**Mycobacterium tuberculosis espA, ESX-1 secretion-associated protein EspA [P9WJE1]**

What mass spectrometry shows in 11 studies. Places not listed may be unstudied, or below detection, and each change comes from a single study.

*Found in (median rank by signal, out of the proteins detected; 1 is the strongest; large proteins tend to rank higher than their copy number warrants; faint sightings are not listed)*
cultured cells — rank 490 of 2000 (9 studies, middle half 360 to 680)

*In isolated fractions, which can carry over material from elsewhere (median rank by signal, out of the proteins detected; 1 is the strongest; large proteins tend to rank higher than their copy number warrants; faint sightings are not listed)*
cultured cells, culture medium — rank 7 of 730 (1 study)

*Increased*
acid stress pH 4.5 vs pH 6.5 [cell lysate of Mycobacterium tuberculosis clinical isolate S169 cultures]: 2.8x (n=3)

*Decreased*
corramycin (0.125x MIC, 5 d) vs DMSO [Mycobacterium tuberculosis H37Ra cells grown in 7H9 medium with OADC]: 2.9x (n=4)
acid stress pH 4.5 vs pH 6.5 [culture filtrate of Mycobacterium tuberculosis clinical isolate S169 cultures]: 2.7x (n=3)
streptomycin and telaprevir vs streptomycin alone [cell pellets of Mycobacterium tuberculosis cultures]: 1.5x (n=3)